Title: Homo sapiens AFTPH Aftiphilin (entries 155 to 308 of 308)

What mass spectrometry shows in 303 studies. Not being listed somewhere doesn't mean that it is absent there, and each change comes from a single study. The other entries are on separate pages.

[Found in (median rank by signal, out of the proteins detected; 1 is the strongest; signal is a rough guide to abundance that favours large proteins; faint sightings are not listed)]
* SH-SY5Y cells: rank 5000 of 9400 (5 studies, 3000 to 6000)
* SK-MEL-147 cells: rank 4600 of 8000 (1 study)
* mesenchymal stem cells: rank 4500 of 7500 (1 study)
* A549-hACE2 cells (Homo sapiens with Severe acute respiratory syndrome coronavirus 2): rank 4300 of 6700 (1 study)
* A549-hACE2 cells: rank 4300 of 6700 (1 study)
* DLD-1 cells: rank 5000 of 9300 (2 studies, 4500 to 5600)
* MM6 cells: rank 4000 of 5900 (1 study)
* lung: rank 5200 of 9800 (2 studies, 5000 to 5300)
* A549 cells (Homo sapiens with Influenza A virus): rank 4900 of 8800 (2 studies, 4700 to 5100)
* placenta barrier model: rank 4500 of 7200 (1 study)
* cerebral organoids: rank 4400 of 6900 (2 studies, 3800 to 4900)
* HepG2 cells: rank 4600 of 7600 (8 studies, middle half 3900 to 5000)
* KG-1 cells: rank 4200 of 6000 (1 study)
* RKO cells: rank 4600 of 7200 (2 studies, 4500 to 4600)
* SKM-1 cells: rank 4200 of 6000 (1 study)
* PANC-1 cells: rank 4800 of 7800 (3 studies, 4100 to 5400)
* pancreatic neuroendocrine neoplasm: rank 4500 of 7000 (1 study)
* HFFF2 cells: rank 4400 of 6700 (1 study)
* iPSC-derived dopaminergic neurons: rank 5100 of 8800 (1 study)
* MOLT-4 cells: rank 4200 of 6100 (1 study)
* transplanted colon organoids: rank 4500 of 6700 (1 study)
* LNCaP AI cells: rank 4500 of 6700 (1 study)
* SW480 cells: rank 5100 of 8500 (3 studies, 3100 to 5200)
* HMC3 cells: rank 5000 of 8200 (1 study)
* intestinal organoid monolayers (Homo sapiens with microbial community): rank 4400 of 6300 (1 study)
* Hep3B2.1-7 cells: rank 4500 of 6600 (1 study)
* EBC-1 cells: rank 4700 of 7100 (1 study)
* cultured cancer cells: rank 5100 of 8300 (1 study)
* prostate cancer organoids: rank 4700 of 7100 (1 study)
* NCI-H2030 cells: rank 5000 of 7900 (1 study)
* leukemic stem/progenitor cells: rank 5000 of 7800 (1 study)
* MOLM-13 cells: rank 4900 of 7600 (2 studies, 4000 to 5800)
* Jurkat cells: rank 5100 of 8100 (4 studies, 2600 to 5700)
* ovarian tumor: rank 4800 of 7300 (1 study)
* LPS141 cells: rank 5100 of 8200 (1 study)
* liver metastasis: rank 4800 of 7000 (1 study)
* OV81.2 cells: rank 4800 of 7200 (1 study)
* NCI-H660 cells: rank 5500 of 9500 (1 study)
* HAP1 cells: rank 5200 of 8500 (2 studies, 5100 to 5400)
* D283 Med cells: rank 5600 of 9600 (1 study)
* fibroblasts (Homo sapiens with Human betaherpesvirus 5): rank 4800 of 6900 (1 study)
* articular chondrocytes: rank 4900 of 7200 (1 study)
* microglia: rank 4900 of 7200 (1 study)
* MIA PaCa-2 cells: rank 5100 of 7800 (2 studies, 4600 to 5700)
* SK-MEL-2 cells: rank 5300 of 8000 (1 study)
* NCI-H1975 cells: rank 5200 of 7900 (1 study)
* ARPE-19 cells: rank 5400 of 8300 (1 study)
* Merkel cell carcinoma xenograft tumor (Homo sapiens with Mus musculus): rank 6100 of 11000 (1 study)
* MD55A3 cells: rank 5200 of 7700 (1 study)
* MCF10A cells: rank 5100 of 7400 (3 studies, 3000 to 6000)
* hTERT RPE-1 cells: rank 5200 of 7800 (2 studies, 4700 to 5800)
* GAMG cells: rank 5100 of 7400 (1 study)
* lentoid bodies: rank 5600 of 8700 (1 study)
* MV4-11 cells: rank 5100 of 7400 (3 studies, 4100 to 5400)
* HT-1080 cells: rank 5500 of 8500 (2 studies, 5000 to 6100)
* medulloblastoma: rank 5500 of 8200 (1 study)
* medulloblastoma tumor: rank 5500 of 8300 (1 study)
* SU.86.86 cells: rank 5400 of 7900 (1 study)
* SEM cells: rank 5500 of 8100 (1 study)
* mobilized peripheral blood CD34+ cells: rank 5600 of 8300 (1 study)
* MAST109 cells: rank 5800 of 8700 (1 study)
* Mast97 cells: rank 5800 of 8700 (1 study)
* iPSC-derived cardiomyocytes: rank 5800 of 8600 (2 studies, 4000 to 7700)
* head and neck squamous cell carcinoma tumor: rank 6100 of 9200 (1 study)
* PSN1 cells: rank 6100 of 8900 (1 study)
* KCNR cells: rank 6100 of 8700 (1 study)
* T-REx-293 cells: rank 6200 of 8900 (1 study)

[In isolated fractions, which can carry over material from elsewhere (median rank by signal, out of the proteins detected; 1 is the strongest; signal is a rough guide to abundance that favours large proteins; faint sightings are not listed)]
* A549 cells, late endosomes (Homo sapiens with Influenza A virus): rank 1900 of 7200 (1 study)

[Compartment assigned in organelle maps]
* cytosol, including cytoskeleton: HCC827 cells, NCI-H322 cells
* cytoplasm: liver
* plasma membrane (UniProt gives cytoplasm and perinuclear region): iNeurons

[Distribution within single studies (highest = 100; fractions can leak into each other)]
* haematopoietic and lymphoid cancer cell lines 100, large intestine cancer cell lines 81, stomach cancer cell lines 79, prostate cancer cell lines 72, down to soft tissue cancer cell lines 35
* HT-29 cells 100, RKO cells 37, induced pluripotent stem cells 17
* CCRF-SB cells 100, COG-LL-356h cells 99, LC4-1 cells 71, KOPN-8 cells 67, down to ALL-SIL cells 43
* TT cells 100, COR-L24 cells 78, SU.86.86 cells 24, KYSE-270 cells 14
* U2OS cells 100, HCT116 cells 74, RPE1 cells 54, HEK293T cells 52
* AsPC-1 cells 100, HPAC cells 83, Panc 10.05 cells 76, SW1990 cells 62, down to MIA PaCa-2 cells 32

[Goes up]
* triple-negative breast tumor vs matched adjacent non-tumor tissue — surgically resected breast tissue from patients with triple-negative breast cancer — 1.6x (n=9)
* gefitinib-resistant HCC827/GR vs parental HCC827 — human HCC827 lung adenocarcinoma cells — 2x (n=3)
* HBO1 overexpression vs empty vector — human HEK293T cells — quantified only in HBO1 overexpression (n=3)
* induced hepatocytes vs iPSCs, both control — induced hepatocytes differentiated from human iPSCs in culture vs human induced pluripotent stem cells — 1.5x (n=5)
* day 21 of differentiation vs day 0 iPSCs — human Ff-I01 iPSCs differentiated into hepatocyte-like cells in 2D culture — 2.1x (n=3)
* hepatocellular carcinoma tumor vs adjacent non-tumor tissue — liver tissue from patients with hepatocellular carcinoma — 2.1x (n=124)
* MALAT1 knockdown vs negative control — human LM3 hepatocellular carcinoma cells — quantified only in MALAT1 knockdown (n=3)
* 10 nM R1881 vs ethanol vehicle — human LNCaP cells grown in charcoal-stripped serum medium — 1.8x (n=3)
* day 18 vs day 0 of neuronal induction, 2D culture — human ReNcell neural stem cells differentiated into neurons — 1.3x (n=2)
* 12 h after enzymatic dissociation vs undissociated monolayer — human induced pluripotent stem cell-derived retinal pigment epithelium monolayers — 1.4x (n=3)
* CPSF6 knockdown vs non-silencing control, both at 39 °C — human U-2 OS osteosarcoma cells — quantified only in CPSF6 KD 39 °C (n=4)
* 1 nM R1881 for 14 h vs DMSO — human VCaP prostate cancer cells after 2 days in hormone-deprived medium — 1.6x (n=3)
* 1 nM R1881 for 28 h vs DMSO — human VCaP prostate cancer cells after 2 days in hormone-deprived medium — 1.8x (n=3)

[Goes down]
* osteogenic induction for 14 days vs growth medium (day 0), mock control cells — human ASC/TERT1 adipose-derived mesenchymal stem cells carrying an empty vector — 1.6x (n=3)
* EBV infection (2 days) vs uninfected — primary B cells isolated from human peripheral blood and cultured — 1.4x (n=3)
* EBV infection (4 days) vs uninfected — primary B cells isolated from human peripheral blood and cultured — 1.6x (n=3)
* EBV infection (7 days) vs uninfected — primary B cells isolated from human peripheral blood and cultured — 1.6x (n=3)
* EBV infection (14 days) vs uninfected — primary B cells isolated from human peripheral blood and cultured — 1.5x (n=3)
* EBV infection (28 days) vs uninfected — primary B cells isolated from human peripheral blood and cultured — 1.4x (n=3)
* CB039 (24 h) vs DMSO — human HCT-116 colon cancer cells — 1.6x (n=4)
* indisulam (24 h) vs DMSO — human HCT116 cells — 2.3x (n=6)
* hypoxia (1% O2, 1 week) vs normoxia (21% O2) — human HEK293 wild-type cells — 1.6x (n=3)
* acetaminophen vs DMSO vehicle — human HepG2 hepatoma cells — 2.4x (n=3)
* MG132 (from 2 h after infection) vs no MG132, in vaccinia virus infection at 12 h — human HFFF-TERT fibroblasts — 1.5x (n=3)
* day 60 vs day 5 of maturation, wild type — human iPSC-derived cardiomyocytes — 13x (n=3)
* day 3 of neuronal differentiation vs undifferentiated iPSCs — human KOLF2.1J iPSCs differentiated into neurons in culture — 1.7x (n=5)
* day 7 of differentiation vs day 0 iPSCs — human Ff-I01 iPSCs differentiated into hepatocyte-like cells in 2D culture — 2x (n=3)
* day 9 of differentiation vs day 0 iPSCs — human Ff-I01 iPSCs differentiated into hepatocyte-like cells in 2D culture — 1.5x (n=3)
* imatinib-resistant ImR vs parental K562, both drug-free — human K562 chronic myeloid leukemia cells and their imatinib-resistant derivative ImR — 1.4x (n=4)
* LNCaP prostate cancer cells vs benign RWPE-1 cells, both in MEM — human LNCaP prostate cancer cells vs human RWPE-1 benign prostate epithelial cells — 1.9x (n=3)
* LPS (100 ng/ml, 4 h) vs unstimulated — CD14+ monocytes purified from human peripheral blood and cultured 4 h in RPMI with 5% FCS — 7.9x (n=5)
* day 8 vs day 0 of neuronal induction, 3D culture — human ReNcell neural stem cells differentiated into neurons — 1.3x (n=2)
* day 18 vs day 0 of neuronal induction, 3D culture — human ReNcell neural stem cells differentiated into neurons — 1.3x (n=2)
* 10 µM TCBPS vs DMSO (8 days) — in vitro differentiated human SGBS adipocytes — 1.6x (n=4)
* 39 °C vs 37 °C in non-silencing control cells — human U-2 OS osteosarcoma cells — quantified only in control 37 °C (n=4)

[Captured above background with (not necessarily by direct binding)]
* ARNTL pull-down vs IgG, enzalutamide-resistant 42D cells — RIME pull-downs from human 42D enzalutamide-resistant prostate cancer cells — quantified only in ARNTL 42D (n=4)
* mycBirA*-Rab11a vs mycBirA* alone — streptavidin pull-downs from human A2780 ovarian cancer cells expressing mycBirA* — quantified only in Rab11a (n=4)
* TurboID-KCNK3 pull-down vs YFP or empty-vector control — streptavidin pull-downs of biotinylated proteins from human cells expressing TurboID constructs — quantified only in TurboID-KCNK3 (n=4)
* N-terminally tagged ULK1 proximity labeling vs HA-miniTURBO-GFP — miniTURBO proximity-labeling pull-downs from human cells stably expressing HA-miniTURBO constructs — 2.5x (n=3)
* TurboID-CFTR WT pull-down vs non-transfected cells — streptavidin pull-downs of biotinylated proteins from human HEK293 cells — quantified only in TurboID-CFTR WT (n=4)
* TurboID-SCAPER pull-down vs untagged cells, both with combretastatin A4 — streptavidin pull-downs of biotinylated proteins from human Flp-In T-REx HEK293 cells — 2.4x (n=2)
* HA-miniTurboID-DPP9 pull-down vs DPP9 knockout cells without bait — streptavidin pull-downs of biotinylated proteins from human HEK293 DPP9 knockout Flp-In T-REx cells — quantified only in mTB-DPP9 bait (n=3)
* BirA*-LSD1 pull-down vs BirA*-NLS — streptavidin pull-downs from human HEK293T cells transiently expressing BirA* fusion proteins — quantified only in LSD1 bait (n=3)
* Kv1.3-TurboID fusion pull-down vs non-TurboID control pull-down — streptavidin pull-downs of biotinylated proteins from human Jurkat T cells — quantified only in Kv1.3-TurboID (n=3)
* ARNTL pull-down vs IgG, cells in FBS — RIME pull-downs from human LNCaP prostate cancer cells — quantified only in ARNTL FBS (n=4)
* ARNTL pull-down vs IgG, cells treated with enzalutamide for 48 h — RIME pull-downs from human LNCaP prostate cancer cells — quantified only in ARNTL enzalutamide (n=4)
* IFNAR1-TurboID vs Lyn11-GFP-TurboID, no IFN-α2 — streptavidin pull-downs of biotinylated proteins from human MRC-5/hTERT lung fibroblasts expressing TurboID fusions — 18x (n=2)
* IFNAR1-TurboID vs Lyn11-GFP-TurboID, both with IFN-α2 for 20 min — streptavidin pull-downs of biotinylated proteins from human MRC-5/hTERT lung fibroblasts expressing TurboID fusions — 8.8x (n=3)
* IFNAR1-TurboID vs Lyn11-GFP-TurboID, both with IFN-α2 for 60 min — streptavidin pull-downs of biotinylated proteins from human MRC-5/hTERT lung fibroblasts expressing TurboID fusions — 10x (n=3)
* IFNAR2-TurboID vs Lyn11-GFP-TurboID, no IFN-α2 — streptavidin pull-downs of biotinylated proteins from human MRC-5/hTERT lung fibroblasts expressing TurboID fusions — 3.8x (n=3); this study has 2 more such comparisons
* BirA-KINDLIN3 vs wild type, both with biotin — streptavidin pull-downs from human NB4 promyelocytic leukemia cells differentiated with ATRA for 7 days — quantified only in BirA-KINDLIN3 + biotin (n=3)
* TurboID-CSN5 with biotin vs without biotin — streptavidin pull-downs from human RPMI8226 cells expressing TurboID-CSN5 — 8.5x (n=3)

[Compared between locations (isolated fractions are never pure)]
* nucleus vs cytosol, resting cells — Homo sapiens CD4+ T cells — 3.3x lower (n=3)
* membrane/organelle fraction vs cytosol, resting cells — Homo sapiens CD4+ T cells — 2.1x lower (n=3)
* HepG2 cells vs PH5CH hepatocytes — Homo sapiens — 1.7x lower (n=3)
* HT-29 cells vs iPSCs — Homo sapiens — 5.8x higher (n=3)
* ductal organoids vs exocrine tissue — Homo sapiens — 5.2x lower (n=2)
* PC3 vs 22RV1 cells, both vehicle controls in full medium — Homo sapiens — 2x lower (n=2)

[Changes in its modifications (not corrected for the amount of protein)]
* S151 phosphorylation (Q6ULP2): 10% serum (10 min) vs untreated — human cardiac myocytes (HCM) in culture — 130x higher (n=4)
* S151 phosphorylation (Q6ULP2): 10% serum (10 min) vs untreated — human DLD-1 cells — 1.6x higher (n=4)
* S226 phosphorylation (Q6ULP2): Salmonella infection (30 min) vs uninfected — human HCT116 cells — 1.7x higher (n=3)
* S382 phosphorylation (Q6ULP2): z-VAD-FMK added to carfilzomib vs carfilzomib alone — human MM.1S multiple myeloma cells — 2.1x higher (n=3)
* S382 phosphorylation (Q6ULP2): cisplatin for 24 h vs untreated, V5-CT45 cells — human OVCAR5 ovarian cancer cells — 2x higher (n=4)
* S517 phosphorylation (Q6ULP2): 30 min anti-IgM stimulation vs unstimulated, both with DMSO solvent — human BL-2 Burkitt lymphoma cells — 1.5x higher (n=2)
* S518 phosphorylation (Q6ULP2): CT45 siRNA vs control siRNA, untreated — human 59M ovarian cancer cells — 1.9x lower (n=4)
* S518 phosphorylation (Q6ULP2): CT45 siRNA vs control siRNA, carboplatin — human 59M ovarian cancer cells — 2.7x lower (n=4)
* S518 phosphorylation (Q6ULP2): Prostetin (250 nM, 1 h) vs DMSO, both stimulated with bFGF — human D425 medulloblastoma cells — 1.4x lower (n=3)
* S518 phosphorylation (Q6ULP2): activation for 6 h vs unstimulated — human Jurkat T cells — 3.9x higher (n=3)
* S518 phosphorylation (Q6ULP2): 8 days vs 0 min of differentiation — human pluripotent stem cells differentiating into cerebral organoids — 1.5x higher (n=4)
* S518 phosphorylation (Q6ULP2): LB-100 (4 µM, 12 h) vs untreated — human SW-480 colorectal adenocarcinoma cells — 3.7x higher (n=4)
* T617 phosphorylation (Q6ULP2): 30 min anti-IgM stimulation vs unstimulated, both with DMSO solvent — human BL-2 Burkitt lymphoma cells — 1.6x higher (n=2)
* T617 phosphorylation (Q6ULP2): CRP-XL (10 µg/ml, 5 min) vs resting — washed blood platelets from healthy adult volunteers — 2.4x higher (n=5)
* T617 phosphorylation (Q6ULP2): 10% serum (10 min) vs untreated — human BT-474 cells — 3.4x higher (n=4)
* T617 phosphorylation (Q6ULP2): bFGF (50 ng/ml, 5 min) vs PBS, both with Prostetin pretreatment — human D425 medulloblastoma cells — 1.3x higher (n=3)
* T617 phosphorylation (Q6ULP2): 10% serum (10 min) vs untreated — human HaCaT cells — 1.5x higher (n=4)
* T617 phosphorylation (Q6ULP2): kinase-dead DYRK1A(K188R)-SFB vs wild-type DYRK1A-SFB overexpression — human RPE-1 retinal pigment epithelial cells — 1.4x higher (n=4)
* T925 phosphorylation (Q6ULP2): 30 min anti-IgM stimulation vs unstimulated, both with DMSO solvent — human BL-2 Burkitt lymphoma cells — 1.7x higher (n=2)